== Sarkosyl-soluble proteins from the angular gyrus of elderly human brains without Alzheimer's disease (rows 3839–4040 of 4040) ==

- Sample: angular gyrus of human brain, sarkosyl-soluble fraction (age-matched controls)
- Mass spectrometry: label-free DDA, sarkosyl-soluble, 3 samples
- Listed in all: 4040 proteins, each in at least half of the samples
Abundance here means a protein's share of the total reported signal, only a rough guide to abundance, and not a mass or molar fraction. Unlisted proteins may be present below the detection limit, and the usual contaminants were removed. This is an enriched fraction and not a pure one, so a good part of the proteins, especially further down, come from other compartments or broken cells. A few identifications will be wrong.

rank	gene_name	description	abundance (ppm)	found_in	usual_location
3839	SYMPK	Symplekin	7.9	2/3	cytoplasm and cytoskeleton
3840	PAK5	Serine/threonine-protein kinase PAK 5	7.9	3/3	mitochondrion and cytoplasm
3841	UBAP2L	Ubiquitin-associated protein 2-like	7.9	3/3	nucleus and chromosome
3842	PPIG	Peptidyl-prolyl cis-trans isomerase G	7.8	2/3	nucleus
3843	GIPC1	PDZ domain-containing protein GIPC1	7.8	3/3	cytoplasm and membrane
3844	NXF1	Nuclear RNA export factor 1	7.7	3/3	nucleus and nucleoplasm
3845	STX17	Syntaxin-17	7.7	3/3	endoplasmic reticulum and smooth endoplasmic reticulum membrane
3846	FAIM2	Protein lifeguard 2	7.7	3/3	cell membrane and membrane raft
3847	CELF4	CUGBP Elav-like family member 4	7.7	2/3	nucleus and cytoplasm
3848	ACBD5	Acyl-CoA-binding domain-containing protein 5	7.7	3/3	peroxisome
3849	SMCHD1	Structural maintenance of chromosomes flexible hinge domain-containing protein 1	7.6	2/3	chromosome
3850	GLUD2	Glutamate dehydrogenase 2, mitochondrial	7.6	3/3	mitochondrion
3851	RNF169	E3 ubiquitin-protein ligase RNF169	7.6	3/3	chromosome and nucleus
3852	RAB3D	Ras-related protein Rab-3D	7.5	3/3	cell membrane
3853	NRDC	Nardilysin	7.4	2/3	mitochondrion and cell projection
3854	ESAM	Endothelial cell-selective adhesion molecule	7.4	3/3	cell junction and adherens junction
3855	PDZD11	PDZ domain-containing protein 11	7.4	2/3	secreted and cytoplasm
3856	ADARB1	Double-stranded RNA-specific editase 1	7.3	2/3	nucleus and nucleolus
3857	ERLIN1	Erlin-1	7.3	3/3	endoplasmic reticulum
3858	MAP3K5	Mitogen-activated protein kinase kinase kinase 5	7.3	3/3	cytoplasm and endoplasmic reticulum
3859	ATM	Serine-protein kinase ATM	7.3	3/3	nucleus and cytoplasmic vesicle
3860	JMJD7	Bifunctional peptidase and (3S)-lysyl hydroxylase JMJD7	7.3	3/3	nucleus and cytoplasm
3861	IGF1R	Insulin-like growth factor 1 receptor	7.3	3/3	cell membrane
3862	PPP2CA	Serine/threonine-protein phosphatase 2A catalytic subunit alpha isoform	7.3	3/3	cytoplasm and nucleus
3863	GSTM4	Glutathione S-transferase Mu 4	7.3	3/3	cytoplasm
3864	UBB	Polyubiquitin-B	7.2	3/3	cytoplasm and nucleus
3865	EFL1	Elongation factor-like GTPase 1	7.2	2/3	
3866	ABCA2	ATP-binding cassette sub-family A member 2	7.2	3/3	endosome membrane and lysosome
3867	IFI16	Gamma-interferon-inducible protein 16	7.1	2/3	nucleus and cytoplasm
3868	DOCK7	Dedicator of cytokinesis protein 7	7.1	3/3	cell projection and axon
3869	FAT1	Protocadherin Fat 1	7.1	3/3	cell membrane and nucleus
3870	CHMP4B	Charged multivesicular body protein 4b	7	3/3	cytoplasm and cytosol
3871	FCHO1	F-BAR domain only protein 1	7	3/3	membrane and clathrin-coated pit
3872	PAPSS1	Bifunctional 3'-phosphoadenosine 5'-phosphosulfate synthase 1	7	2/3	
3873	CTSZ	Cathepsin Z	6.9	3/3	lysosome
3874	RLBP1	Retinaldehyde-binding protein 1	6.9	3/3	cytoplasm
3875	ACSL5	Long-chain-fatty-acid--CoA ligase 5	6.9	3/3	mitochondrion and endoplasmic reticulum
3876	PAPSS2	Bifunctional 3'-phosphoadenosine 5'-phosphosulfate synthase 2	6.9	3/3	
3877	ATP5IF1	ATPase inhibitor, mitochondrial	6.9	3/3	mitochondrion
3878	PPP4C	Serine/threonine-protein phosphatase 4 catalytic subunit	6.9	3/3	cytoplasm and nucleus
3879	ARRDC1	Arrestin domain-containing protein 1	6.9	2/3	cell membrane
3880	TEF	Thyrotroph embryonic factor	6.9	3/3	nucleus
3881	AARS2	Alanine--tRNA ligase, mitochondrial	6.9	2/3	mitochondrion
3882	STXBP2	Syntaxin-binding protein 2	6.8	3/3	
3883	MIPEP	Mitochondrial intermediate peptidase	6.8	2/3	mitochondrion
3884	SYNGR1	Synaptogyrin-1	6.8	3/3	cytoplasmic vesicle and secretory vesicle
3885	CNTN5	Contactin-5	6.8	2/3	cell membrane
3886	JAKMIP1	Janus kinase and microtubule-interacting protein 1	6.8	3/3	cytoplasm and cytoskeleton
3887	DCAF1	DDB1- and CUL4-associated factor 1	6.8	2/3	cytoplasm and nucleus
3888	LRRC4B	Leucine-rich repeat-containing protein 4B	6.7	3/3	membrane and presynaptic cell membrane
3889	ASXL2	Putative Polycomb group protein ASXL2	6.7	3/3	nucleus
3890	MRPL27	Large ribosomal subunit protein bL27m	6.7	3/3	mitochondrion
3891	SHROOM3	Protein Shroom3	6.7	3/3	cell junction and adherens junction
3892	FLAD1	FAD synthase	6.7	3/3	mitochondrion and cytoplasm
3893	FLRT2	Leucine-rich repeat transmembrane protein FLRT2	6.6	3/3	cell membrane and endoplasmic reticulum
3894	MOBP	Myelin-associated oligodendrocyte basic protein	6.6	3/3	cytoplasm and perinuclear region
3895	CNTN4	Contactin-4	6.6	3/3	cell membrane and secreted
3896	LRCH1	Leucine-rich repeat and calponin homology domain-containing protein 1	6.6	3/3	cytoplasm
3897	SART1	U4/U6.U5 tri-snRNP-associated protein 1	6.6	2/3	nucleus
3898	TRIM46	Tripartite motif-containing protein 46	6.6	2/3	cell projection and axon
3899	LAMB2	Laminin subunit beta-2	6.4	3/3	secreted and extracellular space
3900	TDRD5	Tudor domain-containing protein 5	6.4	2/3	cytoplasm
3901	IPO8	Importin-8	6.4	2/3	cytoplasm and nucleus
3902	PPP1R10	Serine/threonine-protein phosphatase 1 regulatory subunit 10	6.4	3/3	nucleus and chromosome
3903	AASS	Alpha-aminoadipic semialdehyde synthase, mitochondrial	6.4	3/3	mitochondrion
3904	ITIH2	Inter-alpha-trypsin inhibitor heavy chain H2	6.4	3/3	secreted
3905	GNAT1	Guanine nucleotide-binding protein G(t) subunit alpha-1	6.4	2/3	cell projection and cilium
3906	DNMBP	Dynamin-binding protein	6.3	3/3	cytoplasm and Golgi
3907	MEGF8	Multiple epidermal growth factor-like domains protein 8	6.3	2/3	membrane
3908	PDE4B	3',5'-cyclic-AMP phosphodiesterase 4B	6.3	3/3	cytoplasm and cell membrane
3909	PDZD2	PDZ domain-containing protein 2	6.3	2/3	nucleus and cytoplasm
3910	PAK4	Serine/threonine-protein kinase PAK 4	6.3	3/3	cytoplasm
3911	EZH2	Histone-lysine N-methyltransferase EZH2	6.1	3/3	nucleus
3912	HACL1	2-hydroxyacyl-CoA lyase 1	6.1	3/3	peroxisome
3913	C1R	Complement C1r subcomponent	6.1	2/3	secreted and cell surface
3914	MRPL44	Large ribosomal subunit protein mL44	6.1	3/3	mitochondrion
3915	DNAJB14	DnaJ homolog subfamily B member 14	6.1	3/3	endoplasmic reticulum and nucleus
3916	RRBP1	Ribosome-binding protein 1	6	2/3	endoplasmic reticulum
3917	LMBRD2	G-protein coupled receptor-associated protein LMBRD2	6	3/3	cell membrane
3918	PML	Protein PML	6	2/3	nucleus and nucleoplasm
3919	RUFY2	RUN and FYVE domain-containing protein 2	5.9	3/3	nucleus
3920	USP48	Ubiquitin carboxyl-terminal hydrolase 48	5.9	3/3	cytoplasm and nucleus
3921	NLGN1	Neuroligin-1	5.8	3/3	cell membrane and postsynaptic density
3922	USP12	Ubiquitin carboxyl-terminal hydrolase 12	5.7	3/3	nucleus and cytoplasm
3923	SYTL2	Synaptotagmin-like protein 2	5.7	3/3	cytoplasm and cell membrane
3924	ODR4	Protein odr-4 homolog	5.6	3/3	membrane
3925	USP30	Ubiquitin carboxyl-terminal hydrolase 30	5.6	3/3	mitochondrion
3926	NDUFAF1	Complex I intermediate-associated protein 30, mitochondrial	5.6	2/3	mitochondrion
3927	MT-CO3	Cytochrome c oxidase subunit 3	5.5	3/3	mitochondrion
3928	KLHL42	Kelch-like protein 42	5.5	2/3	cytoplasm and cytoskeleton
3929	SYNPO2	Synaptopodin-2	5.5	2/3	nucleus and cytoplasm
3930	RPS6KA4	Ribosomal protein S6 kinase alpha-4	5.5	2/3	nucleus
3931	CUL4A	Cullin-4A	5.4	3/3	
3932	STX4	Syntaxin-4	5.4	2/3	cell membrane and cell projection
3933	KCNC4	Voltage-gated potassium channel KCNC4	5.4	3/3	membrane
3934	ZFP36L1	mRNA decay activator protein ZFP36L1	5.4	3/3	nucleus and cytoplasm
3935	UBR3	E3 ubiquitin-protein ligase UBR3	5.4	2/3	membrane
3936	PPP2CB	Serine/threonine-protein phosphatase 2A catalytic subunit beta isoform	5.3	3/3	cytoplasm and nucleus
3937	ARMCX2	Armadillo repeat-containing X-linked protein 2	5.2	2/3	mitochondrion
3938	BOLA2	BolA-like protein 2	5.2	2/3	cytoplasm and nucleus
3939	HPCAL1	Hippocalcin-like protein 1	5.2	3/3	membrane
3940	CAVIN3	Caveolae-associated protein 3	5.2	3/3	cytoplasm and membrane
3941	MARK4	MAP/microtubule affinity-regulating kinase 4	5.1	3/3	cytoplasm and cytoskeleton
3942	ASAP2	Arf-GAP with SH3 domain, ANK repeat and PH domain-containing protein 2	5.1	3/3	cytoplasm and Golgi
3943	HKDC1	Hexokinase HKDC1	5	2/3	cytoplasm and mitochondrion
3944	PPFIA4	Liprin-alpha-4	5	3/3	cytoplasm and cell surface
3945	GOLGA4	Golgin subfamily A member 4	5	3/3	cytoplasm and Golgi
3946	ARHGEF17	Rho guanine nucleotide exchange factor 17	5	3/3	
3947	CCDC177	Coiled-coil domain-containing protein 177	4.9	3/3	
3948	GNPDA2	Glucosamine-6-phosphate deaminase 2	4.9	2/3	cytoplasm
3949	SELENOH	Selenoprotein H	4.9	3/3	
3950	EHD4	EH domain-containing protein 4	4.9	2/3	early endosome membrane and recycling endosome membrane
3951	PDE8A	High affinity cAMP-specific and IBMX-insensitive 3',5'-cyclic phosphodiesterase 8A	4.8	3/3	
3952	ATAD2B	ATPase family AAA domain-containing protein 2B	4.8	2/3	nucleus
3953	KLC2	Kinesin light chain 2	4.8	3/3	cytoplasm and cytoskeleton
3954	UBE2D3	Ubiquitin-conjugating enzyme E2 D3	4.7	3/3	cell membrane and endosome membrane
3955	CPNE7	Copine-7	4.7	2/3	cytoplasm and nucleus
3956	GRID1	Glutamate receptor ionotropic, delta-1	4.7	2/3	postsynaptic cell membrane
3957	GNG2	Guanine nucleotide-binding protein G(I)/G(S)/G(O) subunit gamma-2	4.7	2/3	cell membrane
3958	MX1	Interferon-induced GTP-binding protein Mx1	4.6	2/3	cytoplasm and endoplasmic reticulum
3959	PPP2R2B	Serine/threonine-protein phosphatase 2A 55 kDa regulatory subunit B beta isoform	4.6	2/3	cytoplasm and cytoskeleton
3960	ITGA5	Integrin alpha-5	4.6	2/3	cell membrane and cell junction
3961	EEPD1	Endonuclease/exonuclease/phosphatase family domain-containing protein 1	4.6	3/3	
3962	NCOR2	Nuclear receptor corepressor 2	4.5	2/3	nucleus
3963	THAP4	Peroxynitrite isomerase THAP4	4.5	2/3	cytoplasm and nucleus
3964	RAB6C	Ras-related protein Rab-6C	4.4	2/3	nucleus and cytoplasm
3965	DOCK11	Dedicator of cytokinesis protein 11	4.3	3/3	
3966	GFPT1	Glutamine--fructose-6-phosphate aminotransferase [isomerizing] 1	4.3	2/3	
3967	FBXO6	F-box only protein 6	4.3	2/3	cytoplasm
3968	RBM45	RNA-binding protein 45	4.3	2/3	cytoplasm and nucleus
3969	SEMA4A	Semaphorin-4A	4.2	3/3	cell membrane
3970	MT-ATP8	ATP synthase F(0) complex subunit 8	4.1	2/3	mitochondrion
3971	HPCA	Neuron-specific calcium-binding protein hippocalcin	4.1	3/3	cytoplasm and cytosol
3972	NPTXR	Neuronal pentraxin receptor	4.1	2/3	membrane
3973	CYTH2	Cytohesin-2	4.1	3/3	cell membrane and cytoplasm
3974	BLTP1	Bridge-like lipid transfer protein family member 1	4.1	3/3	cell membrane and endoplasmic reticulum
3975	PELP1	Proline-, glutamic acid- and leucine-rich protein 1	4	2/3	nucleus and nucleolus
3976	DENND4C	DENN domain-containing protein 4C	4	3/3	cytoplasmic vesicle membrane and cell membrane
3977	DNAH17	Dynein axonemal heavy chain 17	4	3/3	cytoplasm and cytoskeleton
3978	SV2C	Synaptic vesicle glycoprotein 2C	3.9	2/3	cytoplasmic vesicle and secretory vesicle
3979	SMAD1	Mothers against decapentaplegic homolog 1	3.9	2/3	cytoplasm and nucleus
3980	FMR1	Fragile X messenger ribonucleoprotein 1	3.9	2/3	cytoplasm and cytoplasmic ribonucleoprotein granule
3981	GALM	Galactose mutarotase	3.9	3/3	cytoplasm
3982	ZNF608	Zinc finger protein 608	3.8	3/3	
3983	SLC39A6	Zinc transporter ZIP6	3.8	2/3	cell membrane and cell projection
3984	VAMP3	Vesicle-associated membrane protein 3	3.8	2/3	early endosome membrane and recycling endosome membrane
3985	DOLPP1	Dolichyldiphosphatase 1	3.8	2/3	endoplasmic reticulum
3986	TOP1MT	DNA topoisomerase I, mitochondrial	3.7	2/3	mitochondrion
3987	KIF13B	Kinesin-like protein KIF13B	3.6	3/3	cytoplasm and cytoskeleton
3988	FLCN	Folliculin	3.5	2/3	lysosome and cytoplasm
3989	TMEM9B	Transmembrane protein 9B	3.5	2/3	lysosome and early endosome membrane
3990	PLCB2	1-phosphatidylinositol 4,5-bisphosphate phosphodiesterase beta-2	3.5	3/3	
3991	NUP153	Nuclear pore complex protein Nup153	3.4	2/3	nucleus and nuclear pore complex
3992	CNNM2	Metal transporter CNNM2	3.4	2/3	cell membrane
3993	TEX13C	Testis-expressed protein 13C	3.4	2/3	
3994	TMEM163	Transmembrane protein 163	3.4	3/3	cytoplasmic vesicle and secretory vesicle
3995	ARMCX1	Armadillo repeat-containing X-linked protein 1	3.2	2/3	mitochondrion
3996	MTHFD2L	Bifunctional methylenetetrahydrofolate dehydrogenase/cyclohydrolase 2, mitochondrial	3.2	2/3	mitochondrion
3997	RBM12B	RNA-binding protein 12B	3.2	2/3	
3998	CLIP3	CAP-Gly domain-containing linker protein 3	3.1	2/3	cell membrane and cytoplasm
3999	SH3KBP1	SH3 domain-containing kinase-binding protein 1	3.1	3/3	cytoplasm and cytoskeleton
4000	RHOQ	Rho-related GTP-binding protein RhoQ	3	2/3	cytoplasm and cell membrane
4001	PLXNA3	Plexin-A3	3	2/3	cell membrane
4002	CD99	CD99 antigen	2.9	2/3	membrane
4003	EML1	Echinoderm microtubule-associated protein-like 1	2.9	2/3	cytoplasm and perinuclear region
4004	RBMXL1	RNA binding motif protein, X-linked-like-1	2.9	3/3	nucleus
4005	FNBP1	Formin-binding protein 1	2.8	3/3	cytoplasm and cytoskeleton
4006	CEP250	Centrosome-associated protein CEP250	2.8	2/3	cytoplasm and perinuclear region
4007	NRGN	Neurogranin	2.7	2/3	
4008	CACNA1D	Voltage-dependent L-type calcium channel subunit alpha-1D	2.7	3/3	membrane
4009	NDP	Norrin	2.7	2/3	secreted
4010	RAD50	DNA repair protein RAD50	2.7	3/3	nucleus and chromosome
4011	CBX5	Chromobox protein homolog 5	2.7	2/3	nucleus and chromosome
4012	TRRAP	Transformation/transcription domain-associated protein	2.6	2/3	nucleus
4013	CDH6	Cadherin-6	2.6	2/3	cell membrane
4014	TRPV2	Transient receptor potential cation channel subfamily V member 2	2.6	3/3	cell membrane and cytoplasm
4015	FRZB	Secreted frizzled-related protein 3	2.4	2/3	secreted
4016	IPO4	Importin-4	2.4	2/3	cytoplasm and nucleus
4017	AHSG	Alpha-2-HS-glycoprotein	2.4	3/3	secreted
4018	EPHB2	Ephrin type-B receptor 2	2.3	2/3	cell membrane and cell projection
4019	TUBB1	Tubulin beta-1 chain	2.3	2/3	cytoplasm and cytoskeleton
4020	DOP1B	Protein DOP1B	2.2	2/3	early endosome membrane and Golgi
4021	CDK14	Cyclin-dependent kinase 14	2.2	3/3	cell membrane and cytoplasm
4022	UBE2D2	Ubiquitin-conjugating enzyme E2 D2	2	3/3	
4023	NHERF2	Na(+)/H(+) exchange regulatory cofactor NHE-RF2	2	2/3	endomembrane system and nucleus
4024	APAF1	Apoptotic protease-activating factor 1	1.9	2/3	cytoplasm
4025	URI1	Unconventional prefoldin RPB5 interactor 1	1.9	3/3	nucleus and cytoplasm
4026	SPAG16	Sperm-associated antigen 16 protein	1.7	2/3	cytoplasm and cytoskeleton
4027	CYTH1	Cytohesin-1	1.7	3/3	cell membrane and cytoplasm
4028	TET1	Methylcytosine dioxygenase TET1	1.7	2/3	nucleus and chromosome
4029	DHRS13	Dehydrogenase/reductase SDR family member 13	1.6	2/3	secreted
4030	GDAP2	Ganglioside-induced differentiation-associated protein 2	1.5	2/3	
4031	DYSF	Dysferlin	1.4	3/3	cell membrane and sarcolemma
4032	RP1L1	Retinitis pigmentosa 1-like 1 protein	1.2	3/3	cytoplasm and cytoskeleton
4033	TDRD6	Tudor domain-containing protein 6	1.2	3/3	cytoplasm
4034	MTA1	Metastasis-associated protein MTA1	1	2/3	nucleus and cytoplasm
4035	TSPAN7	Tetraspanin-7	1	3/3	membrane
4036	MYO5C	Unconventional myosin-Vc	0.79	3/3	
4037	SEMA7A	Semaphorin-7A	0.6	3/3	cell membrane
4038	NBEAL1	Neurobeachin-like protein 1	0.5	2/3	
4039	ADAM19	Disintegrin and metalloproteinase domain-containing protein 19	0.24	2/3	membrane
4040	PRKCH	Protein kinase C eta type	0.095	2/3	cytoplasm